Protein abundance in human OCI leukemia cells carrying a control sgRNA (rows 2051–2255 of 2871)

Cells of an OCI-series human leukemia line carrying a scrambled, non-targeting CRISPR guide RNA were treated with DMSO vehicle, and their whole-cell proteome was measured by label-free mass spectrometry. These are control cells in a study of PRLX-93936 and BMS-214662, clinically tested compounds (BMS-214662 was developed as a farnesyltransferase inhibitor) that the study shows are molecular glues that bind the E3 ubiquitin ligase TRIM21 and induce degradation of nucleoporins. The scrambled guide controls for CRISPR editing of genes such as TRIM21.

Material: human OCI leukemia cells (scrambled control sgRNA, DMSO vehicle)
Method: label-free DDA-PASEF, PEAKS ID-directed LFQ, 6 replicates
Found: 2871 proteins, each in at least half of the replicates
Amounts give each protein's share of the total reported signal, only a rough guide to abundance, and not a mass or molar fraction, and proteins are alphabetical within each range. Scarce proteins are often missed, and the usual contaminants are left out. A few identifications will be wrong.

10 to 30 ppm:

| symbol | protein name |
| --- | --- |
| ABCF3 | ATP-binding cassette sub-family F member 3 |
| ACOX1 | Peroxisomal acyl-coenzyme A oxidase 1 |
| AKAP8L | A-kinase anchor protein 8-like |
| AKT1 | RAC-alpha serine/threonine-protein kinase |
| ANKRD27 | Ankyrin repeat domain-containing protein 27 |
| AP1B1 | AP-1 complex subunit beta-1 |
| AP1M1 | AP-1 complex subunit mu-1 |
| APBB1IP | Amyloid beta A4 precursor protein-binding family B member 1-interacting protein |
| ARFGEF1 | Brefeldin A-inhibited guanine nucleotide-exchange protein 1 |
| ASCC3 | Activating signal cointegrator 1 complex subunit 3 |
| ASRGL1 | Isoaspartyl peptidase/L-asparaginase |
| ATP1A2 | Sodium/potassium-transporting ATPase subunit alpha-2 |
| ATP2B1 | Plasma membrane calcium-transporting ATPase 1 |
| BCL7B | B-cell CLL/lymphoma 7 protein family member B |
| BDH2 | Dehydrogenase/reductase SDR family member 6 |
| BPTF | Nucleosome-remodeling factor subunit BPTF |
| BRD3 | Bromodomain-containing protein 3 |
| BROX | BRO1 domain-containing protein BROX |
| C1D | Nuclear nucleic acid-binding protein C1D |
| CC2D1B | Coiled-coil and C2 domain-containing protein 1B |
| CCDC88A | Girdin |
| CCNB2 | G2/mitotic-specific cyclin-B2 |
| CCNT1 | Cyclin-T1 |
| CDC123 | Translation initiation factor eIF2 assembly protein |
| CDC40 | Pre-mRNA-processing factor 17 |
| CENPH | Centromere protein H |
| CEP43 | Centrosomal protein 43 |
| CETN2 | Centrin-2 |
| CFDP1 | Craniofacial development protein 1 |
| CHAMP1 | Chromosome alignment-maintaining phosphoprotein 1 |
| CHD1 | Chromodomain-helicase-DNA-binding protein 1 |
| CIP2A | Protein CIP2A |
| CISD1 | CDGSH iron-sulfur domain-containing protein 1 |
| CNPY3 | Protein canopy homolog 3 |
| COPG2 | Coatomer subunit gamma-2 |
| CORO7 | Coronin-7 |
| CRNKL1 | Crooked neck-like protein 1 |
| CRYZL1 | Quinone oxidoreductase-like protein 1 |
| CUL3 | Cullin-3 |
| CXCR4 | C-X-C chemokine receptor type 4 |
| CXorf38 | Uncharacterized protein CXorf38 |
| CYB5R3 | NADH-cytochrome b5 reductase 3 |
| DCTN5 | Dynactin subunit 5 |
| DDX54 | ATP-dependent RNA helicase DDX54 |
| DDX56 | Probable ATP-dependent RNA helicase DDX56 |
| DIMT1 | Dimethyladenosine transferase |
| DNM3 | Dynamin-3 |
| DPP3 | Dipeptidyl peptidase 3 |
| DRG2 | Developmentally-regulated GTP-binding protein 2 |
| E2F4 | Transcription factor E2F4 |
| EFL1 | Elongation factor-like GTPase 1 |
| ELMO1 | Engulfment and cell motility protein 1 |
| ELP1 | Elongator complex protein 1 |
| EMC1 | ER membrane protein complex subunit 1 |
| EMC2 | ER membrane protein complex subunit 2 |
| ESCO2 | N-acetyltransferase ESCO2 |
| FAM50B | Protein FAM50B |
| FERMT3 | Fermitin family homolog 3 |
| FIP1L1 | Pre-mRNA 3'-end-processing factor FIP1 |
| FOXK1 | Forkhead box protein K1 |
| GAK | Cyclin-G-associated kinase |
| GBA1 | Lysosomal acid glucosylceramidase |
| GBF1 | Golgi-specific brefeldin A-resistance guanine nucleotide exchange factor 1 |
| GGA1 | ADP-ribosylation factor-binding protein GGA1 |
| GGA2 | ADP-ribosylation factor-binding protein GGA2 |
| GLB1 | Beta-galactosidase |
| GMDS | GDP-mannose 4,6 dehydratase |
| GMNN | Geminin |
| GNPDA1 | Glucosamine-6-phosphate deaminase 1 |
| GOLIM4 | Golgi integral membrane protein 4 |
| GOLM1 | Golgi membrane protein 1 |
| GRB2 | Growth factor receptor-bound protein 2 |
| GSTK1 | Glutathione S-transferase kappa 1 |
| HAUS3 | HAUS augmin-like complex subunit 3 |
| HAUS8 | HAUS augmin-like complex subunit 8 |
| HOMER3 | Homer protein homolog 3 |
| IGF2BP1 | Insulin-like growth factor 2 mRNA-binding protein 1 |
| INTS3 | Integrator complex subunit 3 |
| IPO8 | Importin-8 |
| IRAK1 | Interleukin-1 receptor-associated kinase 1 |
| IRAK4 | Interleukin-1 receptor-associated kinase 4 |
| ISG20L2 | Interferon-stimulated 20 kDa exonuclease-like 2 |
| ISOC2 | Isochorismatase domain-containing protein 2 |
| ITGA6 | Integrin alpha-6 |
| KATNA1 | Katanin p60 ATPase-containing subunit A1 |
| KHDC4 | KH homology domain-containing protein 4 |
| LMF2 | Lipase maturation factor 2 |
| LSM1 | U6 snRNA-associated Sm-like protein LSm1 |
| LSM14A | Protein LSM14 homolog A |
| MACROD1 | ADP-ribose glycohydrolase MACROD1 |
| MAP7D3 | MAP7 domain-containing protein 3 |
| MARK3 | MAP/microtubule affinity-regulating kinase 3 |
| MAX | Protein max |
| MBD3 | Methyl-CpG-binding domain protein 3 |
| MCMBP | Mini-chromosome maintenance complex-binding protein |
| MDN1 | Midasin |
| MED28 | Mediator of RNA polymerase II transcription subunit 28 |
| MGAT5 | Alpha-1,6-mannosylglycoprotein 6-beta-N-acetylglucosaminyltransferase A |
| MIS18A | Protein Mis18-alpha |
| MITD1 | MIT domain-containing protein 1 |
| MLLT1 | Protein ENL |
| MORF4L2 | Mortality factor 4-like protein 2 |
| MRC2 | C-type mannose receptor 2 |
| MRPL1 | Large ribosomal subunit protein uL1m |
| MRPL32 | Large ribosomal subunit protein bL32m |
| MRPL45 | Large ribosomal subunit protein mL45 |
| MRPS28 | Small ribosomal subunit protein bS1m |
| MRPS31 | Small ribosomal subunit protein mS31 |
| MRPS35 | Small ribosomal subunit protein mS35 |
| MRPS7 | Small ribosomal subunit protein uS7m |
| MRPS9 | Small ribosomal subunit protein uS9m |
| MTA1 | Metastasis-associated protein MTA1 |
| MYB | Transcriptional activator Myb |
| MYO9B | Unconventional myosin-IXb |
| NAA25 | N-alpha-acetyltransferase 25, NatB auxiliary subunit |
| NCF2 | Neutrophil cytosol factor 2 |
| NCK1 | SH2/SH3 adapter protein NCK1 |
| NHLRC2 | NHL repeat-containing protein 2 |
| NKTR | NK-tumor recognition protein |
| NOP10 | H/ACA ribonucleoprotein complex subunit 3 |
| NPEPL1 | Probable aminopeptidase NPEPL1 |
| NPTN | Neuroplastin |
| NSA2 | Ribosome biogenesis protein NSA2 homolog |
| NSMAF | Protein FAN |
| NSMCE2 | E3 SUMO-protein ligase NSE2 |
| NSRP1 | Nuclear speckle splicing regulatory protein 1 |
| NUP160 | Nuclear pore complex protein Nup160 |
| NUP54 | Nucleoporin p54 |
| OGDH | 2-oxoglutarate dehydrogenase complex component E1 |
| PARN | Poly(A)-specific ribonuclease PARN |
| PGP | Glycerol-3-phosphate phosphatase |
| PHF14 | PHD finger protein 14 |
| PIK3R4 | Phosphoinositide 3-kinase regulatory subunit 4 |
| PLCG1 | 1-phosphatidylinositol 4,5-bisphosphate phosphodiesterase gamma-1 |
| POFUT1 | GDP-fucose protein O-fucosyltransferase 1 |
| POLR2J | DNA-directed RNA polymerase II subunit RPB11-a |
| POLR2L | DNA-directed RNA polymerases I, II, and III subunit RPABC5 |
| PPME1 | Protein phosphatase methylesterase 1 |
| PPP1R10 | Serine/threonine-protein phosphatase 1 regulatory subunit 10 |
| PRIM2 | DNA primase large subunit |
| PRMT3 | Protein arginine N-methyltransferase 3 |
| PSTPIP1 | Proline-serine-threonine phosphatase-interacting protein 1 |
| PTGES2 | Prostaglandin E synthase 2 |
| PTPRC | Receptor-type tyrosine-protein phosphatase C |
| PUDP | Pseudouridine-5'-phosphatase |
| RAB13 | Ras-related protein Rab-13 |
| RAB27A | Ras-related protein Rab-27A |
| RAB3GAP2 | Rab3 GTPase-activating protein non-catalytic subunit |
| RAC3 | Ras-related C3 botulinum toxin substrate 3 |
| RAP2B | Ras-related protein Rap-2b |
| RASGRP2 | RAS guanyl-releasing protein 2 |
| RBM10 | RNA-binding protein 10 |
| RBM33 | RNA-binding protein 33 |
| RFLNB | Refilin-B |
| RHOG | Rho-related GTP-binding protein RhoG |
| ROCK1 | Rho-associated protein kinase 1 |
| RPAP3 | RNA polymerase II-associated protein 3 |
| RPL36AL | Ribosomal protein eL42-like |
| RPUSD2 | Pseudouridylate synthase RPUSD2 |
| RRP7A | Ribosomal RNA-processing protein 7 homolog A |
| RTCA | RNA 3'-terminal phosphate cyclase |
| RTF1 | RNA polymerase-associated protein RTF1 homolog |
| RUFY1 | RUN and FYVE domain-containing protein 1 |
| RUNX2 | Runt-related transcription factor 2 |
| RXRG | Retinoic acid receptor RXR-gamma |
| SAP30 | Histone deacetylase complex subunit SAP30 |
| SCCPDH | Saccharopine dehydrogenase-like oxidoreductase |
| SEPTIN6 | Septin-6 |
| SGF29 | SAGA-associated factor 29 |
| SKA2 | Spindle and kinetochore-associated protein 2 |
| SMARCA2 | SWI/SNF-related matrix-associated actin-dependent regulator of chromatin subfamily A member 2 |
| SMARCD2 | SWI/SNF-related matrix-associated actin-dependent regulator of chromatin subfamily D member 2 |
| SP1 | Transcription factor Sp1 |
| SPAST | Spastin |
| SS18 | Protein SSXT |
| STAG2 | Cohesin subunit SA-2 |
| STT3A | Dolichyl-diphosphooligosaccharide--protein glycosyltransferase subunit STT3A |
| STX5 | Syntaxin-5 |
| SUDS3 | Sin3 histone deacetylase corepressor complex component SDS3 |
| SUPT6H | Transcription elongation factor SPT6 |
| TACO1 | Translational activator of cytochrome c oxidase 1 |
| TAMM41 | Phosphatidate cytidylyltransferase, mitochondrial |
| TBL1X | F-box-like/WD repeat-containing protein TBL1X |
| TESC | Calcineurin B homologous protein 3 |
| TLE3 | Transducin-like enhancer protein 3 |
| TLK1 | Serine/threonine-protein kinase tousled-like 1 |
| TMEM214 | Transmembrane protein 214 |
| TP53BP1 | TP53-binding protein 1 |
| TP53RK | EKC/KEOPS complex subunit TP53RK |
| TRERF1 | Transcriptional-regulating factor 1 |
| TRIM26 | Tripartite motif-containing protein 26 |
| TXNL4B | Thioredoxin-like protein 4B |
| UBE2O | (E3-independent) E2 ubiquitin-conjugating enzyme |
| UBL4A | Ubiquitin-like protein 4A |
| UNC119B | Protein unc-119 homolog B |
| USP22 | Ubiquitin carboxyl-terminal hydrolase 22 |
| VPS26A | Vacuolar protein sorting-associated protein 26A |
| VPS28 | Vacuolar protein sorting-associated protein 28 homolog |
| VTI1B | Vesicle transport through interaction with t-SNAREs homolog 1B |
| WDR55 | WD repeat-containing protein 55 |
| WDR70 | WD repeat-containing protein 70 |
| XRCC1 | DNA repair protein XRCC1 |
| YLPM1 | YLP motif-containing protein 1 |
| ZC3H11A | Zinc finger CCCH domain-containing protein 11A |
| ZWINT | Outer kinetochore KNL1 complex subunit ZWINT |